Danio rerio trappc13, Trafficking protein particle complex subunit 13

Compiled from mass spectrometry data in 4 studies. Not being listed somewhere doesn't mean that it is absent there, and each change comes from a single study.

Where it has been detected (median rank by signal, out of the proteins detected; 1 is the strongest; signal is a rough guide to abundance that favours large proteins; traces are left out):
PAC2 cells [#2300 of 6400 (1 study)]
liver [#3100 of 5200 (1 study)]
ventricle [#3200 of 5000 (1 study)]
atrium [#3300 of 5300 (1 study)]
larval trunk [#4300 of 6800 (1 study)]